Arabidopsis thaliana Aldehyde dehydrogenase family 3 member I1, chloroplastic (ALDH3I1)

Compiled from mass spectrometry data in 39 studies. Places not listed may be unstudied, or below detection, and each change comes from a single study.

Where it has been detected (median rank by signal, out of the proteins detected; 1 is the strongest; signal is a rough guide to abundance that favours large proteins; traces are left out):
leaf epidermis: no. 1200 of 3700 (1 study)
leaf epidermis (Arabidopsis thaliana with Fusarium graminearum): no. 1300 of 3600 (1 study)
shoot: no. 1700 of 4400 (5 studies, 1000 to 2100)
rosette: no. 1700 of 4600 (2 studies, 1400 to 2000)
seedling: no. 2000 of 4700 (13 studies, middle half 1500 to 3100)
leaf: no. 1700 of 3200 (5 studies, 1200 to 2600)
seedling (Arabidopsis thaliana with Actinacidiphila bryophytorum): no. 1600 of 2400 (1 study)
seedling (Arabidopsis thaliana with Actinacidiphila cocklensis): no. 1600 of 2400 (1 study)
cultured cells: no. 2400 of 5100 (2 studies, 1400 to 3400)
whole plant: no. 2300 of 4500 (4 studies, 1100 to 5000)
root: no. 3500 of 7100 (2 studies, 2600 to 4300)

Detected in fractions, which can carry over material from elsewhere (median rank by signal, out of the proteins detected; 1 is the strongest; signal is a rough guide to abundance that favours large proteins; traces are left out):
leaf, thylakoid BN-PAGE band 2: no. 64 of 440 (1 study)
leaf, thylakoid BN-PAGE band 1: no. 71 of 460 (1 study)
leaf, thylakoid BN-PAGE band 3: no. 94 of 380 (1 study)
thylakoid, stroma lamellae: no. 110 of 410 (1 study)
leaf, chloroplasts: no. 330 of 1400 (1 study)
shoot, thylakoids: no. 530 of 2600 (1 study)
chloroplasts: no. 1000 of 3700 (1 study)

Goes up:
imbibed (48 h) vs after-ripened seeds, monosomal fraction — seeds of Arabidopsis thaliana accession Col-0 — 3.3-fold (n=3)
imbibed (48 h) vs freshly harvested seeds, polysomal fraction — seeds of Arabidopsis thaliana accession Col-0 — 4.4-fold (n=3)
24 h white light vs 0 h (etiolated) — whole seedlings of Arabidopsis thaliana Col-0 grown 3 days in the dark — 2.1-fold (n=3)
48 h white light vs 0 h (etiolated) — whole seedlings of Arabidopsis thaliana Col-0 grown 3 days in the dark — 2.7-fold (n=3)
72 h white light vs 0 h (etiolated) — whole seedlings of Arabidopsis thaliana Col-0 grown 3 days in the dark — 2.9-fold (n=3)
96 h white light vs 0 h (etiolated) — whole seedlings of Arabidopsis thaliana Col-0 grown 3 days in the dark — 2.6-fold (n=3)
heterozygous uS10c deletion vs wild type — 3-day-old Arabidopsis thaliana seedlings — 4.1-fold (n=3)
light-grown vs dark-grown — Arabidopsis thaliana cell suspension cultures — 2.4-fold (n=4)

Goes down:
Cvi-0 vs Col-0, imbibed seeds, monosomal fraction — seeds of Arabidopsis thaliana accession Cvi-0 vs seeds of Arabidopsis thaliana accession Col-0 — 2.1-fold (n=3)
Cvi-0 vs Col-0, imbibed seeds, polysomal fraction — seeds of Arabidopsis thaliana accession Cvi-0 vs seeds of Arabidopsis thaliana accession Col-0 — 2.2-fold (n=3)